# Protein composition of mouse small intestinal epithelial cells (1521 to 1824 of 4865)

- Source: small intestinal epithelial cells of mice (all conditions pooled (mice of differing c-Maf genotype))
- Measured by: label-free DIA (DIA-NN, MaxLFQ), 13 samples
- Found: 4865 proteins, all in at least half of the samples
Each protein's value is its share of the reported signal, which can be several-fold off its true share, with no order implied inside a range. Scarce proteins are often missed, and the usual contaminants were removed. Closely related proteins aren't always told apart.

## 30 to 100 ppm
symbol	accession
2010106E10Rik	A2ANY3
2200002D01Rik	Q9D809
Aars1	Q8BGQ7
Abcd1	P48410
Abcg5	Q99PE8
Abi1	Q8CBW3
Acad8	Q9D7B6
Acadsb	Q9DBL1
Acat2	Q8CAY6
Actl6a	Q9Z2N8
Add3	Q9QYB5
Adpgk	Q8VDL4
Adsl	P54822
Agpat1	O35083
Akr1b7	P21300
Aldh1a7/Aldh1a1	O35945
Ano6	Q6P9J9
Anp32a	O35381
Ap1m2	Q9WVP1
Apoh	Q01339
Apol10a	Q8CCA5
Arf6	P62331
Arhgef16	Q3U5C8
Arl1	P61211
Armc1	Q9D7A8
Arpc5l	Q9D898
Asns	Q61024
Atp6v0d1	P51863
B3gnt3	Q5JCS9
Baiap2l1	Q9DBJ3
Bax	Q07813
Bckdha	P50136
Bcl7c	O08664
Blmh	Q8R016
Blvrb	Q923D2
Btnl2	O70355
Btnl6	A2CG22
Ca4	Q64444
Camk2d	Q6PHZ2
Capns1	O88456
Cars1	Q9ER72
Casp1	P29452
Casp8	O89110
Cbr4	Q91VT4
Ccar1	Q8CH18
Ccdc47	Q9D024
Cdc42bpb	Q7TT50
Cdc5l	Q6A068
Ceacam20	Q9D2Z1
Cers6	Q8C172
Chmp1b2	Q9CQD4
Chmp3	Q9CQ10
Chp2	Q9D869
Cldn7	Q9Z261
Coq3	Q8BMS4
Coro1a	O89053
Crot	Q9DC50
Cryl1	Q99KP3
Csnk1a1	Q8BK63
Ctbp1	O88712
Ctsh	P49935
Cyp2b10	P12791
Cyp2d26	Q8CIM7
Dazap1	Q9JII5
Dbnl	Q62418
Ddrgk1	Q80WW9
Ddx19a	Q61655
Defa30	E9QPZ2
Derl2	Q8BNI4
Dhodh	O35435
Dnajc2	P54103
Dnajc9	Q91WN1
Dnm1l	Q8K1M6
Dsp	E9Q557
Dtx3l	Q3UIR3
Eftud2	O08810
Ehd4	Q9EQP2
Eif1ax	Q8BMJ3
Eif3f	Q9DCH4
Eif3l	Q8QZY1
Eif5b	Q05D44
Elapor1	A2AFS3
Emc4	Q9CZX9
Esyt1	Q3U7R1
Esyt2	Q3TZZ7
FAM120A	Q6A0A9
Fam20b	Q8VCS3
Farsb	Q9WUA2
Fdxr	Q61578
Fundc2	Q9D6K8
Get3	O54984
Glo1	Q9CPU0
Glrx3	Q9CQM9
Gmppa	Q922H4
Gnaq	P21279
Gpx2	Q9JHC0
Grhpr	Q91Z53
Gusb	P12265
Gzmb	P04187
H1-1	P43275
Hacd3	Q8K2C9
Hars1	Q61035
Hcfc1	Q61191
Hmga1	P17095
Hnrnpul1	Q8VDM6
Hras	Q61411
Hsdl1	Q8BTX9
Hsdl2	Q2TPA8
Htatip2	Q9Z2G9
Htra2	Q9JIY5
Ide	Q9JHR7
Ilf2	Q9CXY6
Ilf3	Q9Z1X4
Impdh2	P24547
Iqgap1	Q9JKF1
Isy1	Q69ZQ2
Itga2	Q62469
Jchain	P01592
Kiaa0319l	Q8K135
Kif5b	Q61768
Kpna4	O35343
Kras	P32883
Ksr1	Q61097
Ldlr	P35951
Lonp2	Q9DBN5
Mapre1	Q61166
Marchf5	Q3KNM2
Mat2a	Q3THS6
Matr3	Q8K310
Mcm2	P97310
Mecr	Q9DCS3
Mettl7a1	Q8C6B0
Mgam2-ps	A0A571BDS5
Micu1	Q8VCX5
Mmp7	Q10738
Mpi	Q924M7
Mpst	Q99J99
Mrpl13	Q9D1P0
Mrpl39	Q9JKF7
Mrpl4	Q9DCU6
Mrpl46	Q9EQI8
Mrps10	Q80ZK0
Mrps14	Q9CR88
Mrps15	Q9DC71
Mrps27	Q8BK72
Mrps33	Q9D2R8
Mtatp8	P03930
Mtrex	Q9CZU3
Mup18/Mup6/Mup11/…	A2BIM8
Myg1	Q9JK81
Myh14	Q6URW6
Nadk2	Q8C5H8
Nectin2	P32507
Nol7	Q9D7Z3
Nptn	P97300
Nsfl1c	Q9CZ44
Nsun2	Q1HFZ0
Nucb2	P81117
Numa1	E9Q7G0
Nup155	Q99P88
Nup214	Q80U93
Nup54	Q8BTS4
Ociad1	Q9CRD0
Os9	Q8K2C7
Otub1	Q7TQI3
Oxsr1	Q6P9R2
Pabpn1	Q8CCS6
Pak1	O88643
Paox	Q8C0L6
Papss1	Q60967
Papss2	O88428
Parp1	P11103
Pcbd1	P61458
Pcsk5	Q04592
Pdap1	Q3UHX2
Pdk3	Q922H2
Pex11b	Q9Z210
Pex14	Q9R0A0
Pex16	Q91XC9
Pex3	Q9QXY9
Pfkp	Q9WUA3
Pgls	Q9CQ60
Pgm1	Q9D0F9
Pitpna	P53810
Pkp2	Q9CQ73
Plaa	P27612
Plpbp	Q9Z2Y8
Plpp2	Q9DAX2
Pon2	Q62086
Ppa2	Q91VM9
Ppp1cb	P62141
Ppp1r12a	Q9DBR7
Ppp1r9b	Q6R891
Ppp6c	Q9CQR6
Prkaca/Prkacb	P05132
Prrc2a	Q7TSC1
Psen1	P49769
Psip1	Q99JF8
Psmb2	Q9R1P3
Psmd1	Q3TXS7
Ptbp1	P17225
Ptbp3	Q8BHD7
Ptdss1	Q99LH2
Ptges3	Q9R0Q7
Ptgr1	Q91YR9
Ptgr3	Q8BGC4
Ptp4a1	Q63739
Ptpa	P58389
Pura	P42669
Purb	O35295
Pvr	Q8K094
Pycr2	Q922Q4
Pycr3	Q9DCC4
Q91V76	Q91V76
Rab25	Q9WTL2
Rab35	Q6PHN9
Rab4a	P56371
Rabl3	Q9D4V7
Rala	P63321
Raver1	Q9CW46
Rbm3	O89086
Rcn1	Q05186
Retsat	Q64FW2
Rhog	P84096
Rhot1	Q8BG51
Rnh1	Q91VI7
Rpl7l1	Q9D8M4
Rplp2	P99027
Rps6ka1	P18653
Scfd1	Q8BRF7
Sdhd	Q9CXV1
Sel1l	Q9Z2G6
Serbp1	Q9CY58
Sf3a2	Q62203
Sigmar1	O55242
Skp1	Q9WTX5
Slc25a12	Q8BH59
Slc27a2	O35488
Slc39a11	Q8BWY7
Slc39a4	Q78IQ7
Slc51a	Q8R000
Slc7a8	Q9QXW9
Smap1	Q91VZ6
Smarcb1	Q9Z0H3
Smarcc2	Q6PDG5
Snap23	O09044
Snrpa	Q62189
Snx2	Q9CWK8
Sort1	Q6PHU5
Spint2	Q9WU03
Spryd4	Q91WK1
Srm	Q64674
Srp54	P14576
Srrm2	Q8BTI8
Srsf5	O35326
Ssr2	Q9CPW5
Stard10	Q9JMD3
Stk25	Q9Z2W1
Sumo1	P63166
Supt16h	Q920B9
Surf1	P09925
Taco1	Q8K0Z7
Tagln	P37804
Taok3	Q8BYC6
Tap2	P36371
Tars2	Q3UQ84
Tbc1d8b	A3KGB4
Tbca	P48428
Timm17b	Q9Z0V7
Timm23	Q9WTQ8
Tjp2	Q9Z0U1
Tm9sf1	Q9DBU0
Tmem106a	Q8VC04
Tmem19	Q91W52
Tmem238	A9JSM3
Tmem65	Q4VAE3
Tmem70	Q921N7
Tomm20	Q9DCC8
Top2b	Q64511
Tpp2	Q64514
Tra2b	P62996
Trim31	Q8R0K2
Trpm4	Q7TN37
Tspan3	Q9QY33
Ttc38	A3KMP2
Ttn	A2ASS6
Txndc12	Q9CQU0
Txndc17	Q9CQM5
U2af2	P26369
Uba7	Q9DBK7
Ube2i	P63280
Ube2m	P61082
Ubfd1	Q78JW9
Ubxn4	Q8VCH8
Ugp2	Q91ZJ5
Upf1	Q9EPU0
Usp39	Q3TIX9
Utrn	E9Q6R7
Vamp8	O70404
Vmp1	Q99KU0
Vps35	Q9EQH3
Yipf1	Q91VU1
Zc3hav1	Q3UPF5
Zmpste24	Q80W54